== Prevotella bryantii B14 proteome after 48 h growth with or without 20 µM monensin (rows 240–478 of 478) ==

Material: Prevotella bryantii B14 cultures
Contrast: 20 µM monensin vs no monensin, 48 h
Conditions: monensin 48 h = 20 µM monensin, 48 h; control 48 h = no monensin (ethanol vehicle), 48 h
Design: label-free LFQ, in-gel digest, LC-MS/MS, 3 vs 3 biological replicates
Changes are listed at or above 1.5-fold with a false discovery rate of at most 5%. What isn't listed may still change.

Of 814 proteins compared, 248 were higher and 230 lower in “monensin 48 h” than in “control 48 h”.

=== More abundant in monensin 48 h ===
map – Methionine aminopeptidase | 3×, 3/3 agree
nrdD – Anaerobic ribonucleoside-triphosphate reductase | 3×, 3/3 agree
murF – UDP-N-acetylmuramoyl-tripeptide--D-alanyl-D-alanine ligase | 3×, 3/3 agree
PBR_1702 – Transcriptional regulator, MerR family | 3×, 3/3 agree
PBR_2823 – ABC transporter, ATP-binding protein | 3×, 3/3 agree
PBR_1192 – Putative restriction enzyme related protein | 3×, 3/3 agree
PBR_1725 – Esterase | 2.9×, 3/3 agree
fusA – Elongation factor G | 2.9×, 3/3 agree
amyA – Alpha-amylase family protein | 2.9×, 3/3 agree
dnaN – Beta sliding clamp | 2.9×, 3/3 agree
rprY – DNA-binding response regulator RprY | 2.9×, 3/3 agree
PBR_2496 – non-reducing end alpha-L-arabinofuranosidase | 2.9×, 3/3 agree
PBR_2047 – Uncharacterized protein | 2.9×, 3/3 agree
rho – Transcription termination factor Rho | 2.9×, 3/3 agree
PBR_1472 – 3-oxoacyl-[acyl-carrier-protein] reductase | 2.9×, 3/3 agree
mtnN – adenosylhomocysteine nucleosidase | 2.8×, 3/3 agree
uppS – Isoprenyl transferase | 2.8×, 3/3 agree
glnS – Glutamine--tRNA ligase | 2.8×, 3/3 agree
murD – UDP-N-acetylmuramoylalanine--D-glutamate ligase | 2.8×, 3/3 agree
rpoA – DNA-directed RNA polymerase subunit alpha | 2.8×, 3/3 agree
purL – Phosphoribosylformylglycinamidine synthase | 2.8×, 3/3 agree
PBR_1766 – Phosphohexomutase | 2.8×, 3/3 agree
PBR_0529 – Macrolide export ATP-binding/permease protein MacB | 2.8×, 3/3 agree
moxR – ATPase, MoxR family | 2.7×, 3/3 agree
nqrF – Na(+)-translocating NADH-quinone reductase subunit F | 2.7×, 3/3 agree
PBR_2567 – FAD-dependent protein C-terminal domain-containing protein | 2.7×, 3/3 agree
feoB – Ferrous iron transport protein B | 2.7×, 3/3 agree
ileS – Isoleucine--tRNA ligase | 2.7×, 3/3 agree
tuf – Elongation factor Tu | 2.7×, 3/3 agree
ftsZ – Cell division protein FtsZ | 2.6×, 3/3 agree
gpmI – 2,3-bisphosphoglycerate-independent phosphoglycerate mutase | 2.5×, 3/3 agree
PBR_1888 – Immunoreactive 47 kD antigen | 2.5×, 3/3 agree
ffh – Signal recognition particle protein | 2.5×, 3/3 agree
A0A1H9EGW1 | 2.5×, 3/3 agree
PBR_2365 – Acyltransferase domain protein | 2.5×, 3/3 agree
PBR_0410 – HTH-type transcriptional regulator SarZ | 2.5×, 3/3 agree
cadA – P-type Zn(2+) transporter | 2.5×, 3/3 agree
PBR_1269 – NADP oxidoreductase coenzyme f420-dependent superfamily | 2.5×, 3/3 agree
PBR_0393 – histidine kinase | 2.5×, 3/3 agree
ugd – UDP-glucose 6-dehydrogenase | 2.5×, 3/3 agree
valS – Valine--tRNA ligase | 2.4×, 3/3 agree
PBR_2670 – Uncharacterized protein | 2.4×, 3/3 agree
PBR_1720 – Uncharacterized protein | 2.4×, 3/3 agree
nusA – Transcription termination/antitermination protein NusA | 2.4×, 3/3 agree
queA – S-adenosylmethionine:tRNA ribosyltransferase-isomerase | 2.4×, 3/3 agree
PBR_2572 – Probable transcriptional regulatory protein PBR_2572 | 2.4×, 3/3 agree
PBR_1275 – Glucose-1-phosphate cytidylyltransferase | 2.4×, 3/3 agree
glcK – Glucokinase | 2.4×, 3/3 agree
PBR_2556 – Aldose 1-epimerase | 2.4×, 3/3 agree
PBR_2325 – Transcriptional regulator | 2.4×, 3/3 agree
nuoCD – NADH dehydrogenase I, d subunit | 2.3×, 3/3 agree
PBR_2805 – YitL protein | 2.3×, 3/3 agree
fabD – Malonyl CoA-acyl carrier protein transacylase | 2.3×, 3/3 agree
PBR_1291 – Pyridoxamine 5'-phosphate oxidase family protein | 2.3×, 3/3 agree
ansA – asparaginase | 2.3×, 3/3 agree
PBR_1759 – Meso-diaminopimelate D-dehydrogenase | 2.3×, 3/3 agree
rplF – Large ribosomal subunit protein uL6 | 2.3×, 3/3 agree
PBR_0769 – L-fucose isomerase-like protein | 2.3×, 3/3 agree
PBR_1855 – Uncharacterized protein | 2.3×, 3/3 agree
vorB – 2-oxoglutarate oxidoreductase, alpha subunit | 2.2×, 3/3 agree
rpoC – DNA-directed RNA polymerase subunit beta' | 2.2×, 3/3 agree
PBR_1060 – Altronate oxidoreductase | 2.2×, 3/3 agree
dnaK – Chaperone protein DnaK | 2.2×, 3/3 agree
A0A1H9JYJ0 | 2.2×, 3/3 agree
queF – NADPH-dependent 7-cyano-7-deazaguanine reductase | 2.2×, 3/3 agree
argS – Arginine--tRNA ligase | 2.2×, 3/3 agree
PBR_2843 – Putative membrane protein | 2.2×, 3/3 agree
rpoD – RNA polymerase sigma-70 factor | 2.2×, 3/3 agree
aspS – Aspartate--tRNA ligase | 2.2×, 3/3 agree
purH_2 – Phosphoribosylaminoimidazolecarboxamide formyltransferase/IMP cyclohydrolase | 2.1×, 3/3 agree
PBR_2594 – Small ribosomal subunit protein bS1 | 2.1×, 3/3 agree
rfbB_1 – dTDP-glucose 4,6-dehydratase | 2.1×, 3/3 agree
pfkA – ATP-dependent 6-phosphofructokinase | 2.1×, 3/3 agree
PBR_2406 – Putative fructokinase | 2.1×, 3/3 agree
argB – Acetylglutamate kinase | 2.1×, 3/3 agree
PBR_2836 – Uncharacterized protein | 2.1×, 3/3 agree
PBR_2119 – Putative potassium uptake protein TrkA | 2.1×, 3/3 agree
sufD – FeS assembly protein SufD | 2.1×, 3/3 agree
carA – Carbamoyl phosphate synthase small chain | 2.1×, 3/3 agree
galE – UDP-glucose 4-epimerase | 2×, 3/3 agree
A0A1H9DGH7 | 2×, 3/3 agree
serB – Phosphoserine phosphatase | 2×, 3/3 agree
ribE – Riboflavin synthase | 2×, 3/3 agree
PBR_0005 – Cysteine desulfurase | 2×, 3/3 agree
PBR_1078 – PSP1 domain protein | 2×, 3/3 agree
PBR_1932 – Propionyl-CoA carboxylase beta chain | 2×, 3/3 agree
murG – UDP-N-acetylglucosamine--N-acetylmuramyl-(pentapeptide) pyrophosphoryl-undecaprenol N-acetylglucosamine transferase | 2×, 3/3 agree
PBR_1795 – WG containing repeat-containing protein | 2×, 3/3 agree
PBR_2417 – Oxidoreductase, short chain dehydrogenase/reductase family | 2×, 3/3 agree
ddl – D-alanine--D-alanine ligase | 1.9×, 3/3 agree
pheT_2 – Phenylalanine--tRNA ligase beta subunit | 1.9×, 3/3 agree
rfbC_1 – dTDP-4-dehydrorhamnose 3,5-epimerase | 1.9×, 3/3 agree
gidA – tRNA uridine 5-carboxymethylaminomethyl modification enzyme MnmG | 1.9×, 3/3 agree
PBR_2056 – von Willebrand factor type A domain protein | 1.9×, 3/3 agree
serC – Phosphoserine aminotransferase | 1.9×, 3/3 agree
PBR_2452 – Glycosyltransferase, family 1 | 1.9×, 3/3 agree
lepA – Elongation factor 4 | 1.9×, 3/3 agree
fumB – Fumarate hydratase class I | 1.9×, 3/3 agree
PBR_0747 – Uncharacterized protein | 1.8×, 3/3 agree
pgk – Phosphoglycerate kinase | 1.8×, 3/3 agree
fba – Fructose-1,6-bisphosphate aldolase, class II | 1.8×, 3/3 agree
PBR_1048 – Cytosol non-specific dipeptidase | 1.8×, 3/3 agree
efp – Elongation factor P | 1.8×, 3/3 agree
aroE – Shikimate dehydrogenase | 1.8×, 3/3 agree
lpxD – UDP-3-O-acylglucosamine N-acyltransferase | 1.8×, 3/3 agree
nifJ – Pyruvate:ferredoxin (Flavodoxin) oxidoreductase | 1.8×, 3/3 agree
PBR_2560 – Probable ATP-binding protein YbiT | 1.8×, 3/3 agree
hemD – Uroporphyrinogen-III synthase | 1.8×, 3/3 agree
nadK – NAD kinase | 1.8×, 3/3 agree
nadA – Quinolinate synthase | 1.8×, 3/3 agree
gpsA – Glycerol-3-phosphate dehydrogenase | 1.7×, 3/3 agree
PBR_2222 – Prolyl oligopeptidase family protein | 1.7×, 3/3 agree
PBR_2187 – ABC transporter permease | 1.7×, 3/3 agree
hprA – Glycerate dehydrogenase | 1.7×, 3/3 agree
thrC – Threonine synthase | 1.7×, 3/3 agree
PBR_2050 – Putative BatD protein | 1.7×, 3/3 agree
rpsB – Small ribosomal subunit protein uS2 | 1.7×, 3/3 agree
htrA – Probable periplasmic serine endoprotease DegP-like | 1.7×, 3/3 agree
PBR_1762 – FMN-binding domain protein | 1.7×, 3/3 agree
PBR_0965 – HIT family protein | 1.7×, 3/3 agree
PBR_0541 – Phosphoribulokinase family protein | 1.7×, 3/3 agree
mtrC – Multidrug resistance protein, AcrA/AcrE family | 1.6×, 3/3 agree
fklB – Peptidyl-prolyl cis-trans isomerase | 1.6×, 3/3 agree
PBR_0659 – non-specific protein-tyrosine kinase | 1.6×, 3/3 agree
tpiA_2 – Triosephosphate isomerase | 1.6×, 3/3 agree
PBR_2477 – Uncharacterized protein | 1.6×, 3/3 agree
galK – Galactokinase | 1.6×, 3/3 agree
pckA – Phosphoenolpyruvate carboxykinase (ATP) | 1.6×, 3/3 agree
PBR_2156 – Putative glycogen synthase | 1.6×, 3/3 agree
hpt – Hypoxanthine phosphoribosyltransferase | 1.5×, 3/3 agree

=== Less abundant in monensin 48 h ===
PBR_1659 – Putative nitroreductase family protein | 2.4×, 3/3 agree
PBR_1698 – Phosphatidylserine decarboxylase-like protein | 2.4×, 3/3 agree
PBR_1450 – TIGR00255 family protein | 2.4×, 3/3 agree
PBR_0800 – Outer membrane protein beta-barrel domain-containing protein | 2.4×, 3/3 agree
PBR_0910 – Putative lipoprotein | 2.4×, 3/3 agree
PBR_1431 – Serine acetyltransferase | 2.4×, 3/3 agree
PBR_0354 – Sialic acid-specific 9-O-acetylesterase | 2.4×, 3/3 agree
groL – Chaperonin GroEL | 2.4×, 3/3 agree
PBR_1569 – Putative lipoprotein | 2.4×, 3/3 agree
PBR_2493 – Uncharacterized protein | 2.4×, 2/2 agree
rpsN – Small ribosomal subunit protein uS14 | 2.3×, 3/3 agree
purM – Phosphoribosylformylglycinamidine cyclo-ligase | 2.3×, 3/3 agree
PBR_0535 – Putative outer membrane protein | 2.3×, 3/3 agree
PBR_0306 – Thymidylate synthase complementing protein ThyX | 2.3×, 3/3 agree
rpsR – Small ribosomal subunit protein bS18 | 2.3×, 3/3 agree
yajC – Sec translocon accessory complex subunit YajC | 2.3×, 3/3 agree
PBR_0433 – DUF6850 domain-containing protein | 2.3×, 2/2 agree
PBR_2392 – Putative SusD/RagB family protein | 2.3×, 3/3 agree
PBR_0604 – Putative fibronectin, type III domain protein | 2.3×, 3/3 agree
PBR_0923 – Uncharacterized protein | 2.3×, 3/3 agree
rpsP – Small ribosomal subunit protein bS16 | 2.3×, 3/3 agree
PBR_2815 – Peptidyl-prolyl cis-trans isomerase family protein | 2.2×, 3/3 agree
ispF – 2-C-methyl-D-erythritol 2,4-cyclodiphosphate synthase | 2.2×, 3/3 agree
metK – S-adenosylmethionine synthase | 2.2×, 3/3 agree
mraZ – Transcriptional regulator MraZ | 2.2×, 3/3 agree
kdsA – 3-deoxy-8-phosphooctulonate synthase | 2.2×, 3/3 agree
PBR_2400 – TonB-dependent outer membrane receptor | 2.2×, 3/3 agree
PBR_1678 – Multidrug resistance protein, FusA/NodT family | 2.2×, 3/3 agree
PBR_0606 – Outer membrane protein | 2.2×, 3/3 agree
rpsM – Small ribosomal subunit protein uS13 | 2.2×, 3/3 agree
PBR_2403 – beta-fructofuranosidase | 2.2×, 3/3 agree
PBR_0173 – Uncharacterized protein | 2.2×, 3/3 agree
PBR_1853 – Putative membrane protein | 2.2×, 3/3 agree
argF' – N-succinylornithine carbamoyltransferase | 2.1×, 3/3 agree
PBR_2875 – Uncharacterized protein | 2.1×, 3/3 agree
PBR_0122 – Uncharacterized protein | 2.1×, 3/3 agree
gldM – GldM family protein | 2.1×, 3/3 agree
PBR_1107 – TPR domain protein | 2.1×, 3/3 agree
PBR_0522 – Outer membrane efflux protein | 2.1×, 3/3 agree
PBR_1730 – Uncharacterized protein | 2.1×, 3/3 agree
PBR_0176 – Uncharacterized protein | 2.1×, 3/3 agree
PBR_1733 – RagB/SusD domain protein | 2.1×, 3/3 agree
PBR_1734 – TonB-dependent receptor, plug | 2.1×, 3/3 agree
PBR_0995 – Uncharacterized protein | 2.1×, 3/3 agree
PBR_1106 – Putative phosphate-binding protein | 2.1×, 3/3 agree
hemL – Glutamate-1-semialdehyde 2,1-aminomutase | 2.1×, 3/3 agree
PBR_1066 – Tetratricopeptide repeat domain protein | 2.1×, 3/3 agree
PBR_0464 – Uncharacterized protein | 2×, 3/3 agree
A0A1H9HY13 | 2×, 3/3 agree
PBR_0328 – Alpha amylase, catalytic domain protein | 2×, 3/3 agree
PBR_0731 – RagB/SusD domain protein | 2×, 3/3 agree
A0A1H9GZI8 | 2×, 3/3 agree
PBR_2587 – Uncharacterized protein | 2×, 3/3 agree
sigA – RNA polymerase sigma-43 factor | 2×, 3/3 agree
PBR_0312 – Purine nucleoside phosphorylase | 2×, 3/3 agree
lysC – Aspartokinase | 2×, 3/3 agree
A0A1H9HAV5 | 2×, 3/3 agree
rpmE – Large ribosomal subunit protein bL31B | 2×, 3/3 agree
PBR_0035 – Dipeptidyl-peptidase | 2×, 3/3 agree
rplN – Large ribosomal subunit protein uL14 | 2×, 3/3 agree
rplO – Large ribosomal subunit protein uL15 | 2×, 3/3 agree
PBR_1321 – Glycosyl hydrolase, family 25 | 2×, 3/3 agree
PBR_1252 – Uncharacterized protein | 2×, 3/3 agree
PBR_2042 – Putative lipoprotein | 1.9×, 3/3 agree
PBR_1705 – Carbohydrate-binding domain-containing protein | 1.9×, 3/3 agree
pyrH – UMP kinase | 1.9×, 3/3 agree
PBR_1814 – Putative alkyl hydroperoxide reductase/ Thiol specific antioxidant/ Mal allergen | 1.9×, 3/3 agree
rpsE – Small ribosomal subunit protein uS5 | 1.9×, 3/3 agree
PBR_0693 – Uncharacterized protein | 1.9×, 3/3 agree
uxaC – Uronate isomerase | 1.9×, 3/3 agree
PBR_0350 – OmpA family protein | 1.9×, 3/3 agree
PBR_1868 – Putative polysaccharide biosynthesis protein | 1.9×, 3/3 agree
PBR_2892 – Gluconate 5-dehydrogenase (5-keto-D-gluconate 5-reductase) | 1.9×, 3/3 agree
PBR_0001 – Putative RagA protein | 1.9×, 3/3 agree
PBR_0372 – 2-deoxy-D-gluconate 3-dehydrogenase (2-keto-3-deoxygluconate oxidoreductase) | 1.9×, 3/3 agree
rplM – Large ribosomal subunit protein uL13 | 1.9×, 3/3 agree
hemB – Delta-aminolevulinic acid dehydratase | 1.9×, 3/3 agree
pyrF – Orotidine 5'-phosphate decarboxylase | 1.9×, 3/3 agree
PBR_2420 – Putative polysaccharide biosynthesis protein | 1.9×, 3/3 agree
PBR_1871 – Uncharacterized protein | 1.8×, 3/3 agree
pyk – Pyruvate kinase | 1.8×, 3/3 agree
PBR_2835 – Outer membrane protein, OMP85 family | 1.8×, 3/3 agree
PBR_0369 – Beta-mannosidase | 1.8×, 3/3 agree
PBR_2401 – SusD/RagB family protein | 1.8×, 3/3 agree
pgi – Glucose-6-phosphate isomerase | 1.8×, 3/3 agree
rplT – Large ribosomal subunit protein bL20 | 1.8×, 3/3 agree
rplB – Large ribosomal subunit protein uL2 | 1.8×, 3/3 agree
PBR_2627 – Outer membrane protein beta-barrel domain-containing protein | 1.8×, 3/3 agree
mmdC – Methylmalonyl-CoA decarboxylase, gamma subunit | 1.7×, 3/3 agree
PBR_0538 – BNR/Asp-box repeat domain protein | 1.7×, 3/3 agree
rpsH – Small ribosomal subunit protein uS8 | 1.7×, 3/3 agree
rplR – Large ribosomal subunit protein uL18 | 1.7×, 3/3 agree
PBR_1105 – Putative TonB protein | 1.7×, 3/3 agree
PBR_2906 – Putative cationic outer membrane protein OmpH | 1.7×, 3/3 agree
PBR_1196 – Rubrerythrin | 1.6×, 3/3 agree
PBR_2418 – Putative polysaccharide biosynthesis protein | 1.6×, 3/3 agree
PBR_2029 – Uncharacterized protein | 1.6×, 3/3 agree
PBR_0468 – Putative Myo-inositol-1-phosphate synthase | 1.6×, 3/3 agree
A0A1H9DZU8 | 1.6×, 3/3 agree
PBR_0352 – Exo-1,4-beta glucosidase | 1.6×, 3/3 agree
PBR_1817 – Uncharacterized protein | 1.6×, 3/3 agree
PBR_2058 – Putative immunoreactive 42kD antigen PG33 | 1.6×, 3/3 agree
nqrC – Na(+)-translocating NADH-quinone reductase subunit C | 1.6×, 3/3 agree
PBR_1723 – Beta-galactosidase | 1.6×, 3/3 agree
grpE – Protein GrpE | 1.6×, 3/3 agree
PBR_2486 – Uncharacterized protein | 1.6×, 3/3 agree
PBR_0909 – Alpha-2-macroglobulin family N-region | 1.5×, 3/3 agree
nqrA – Na(+)-translocating NADH-quinone reductase subunit A | 1.5×, 3/3 agree
A0A1H9JYE1 | 1.5×, 3/3 agree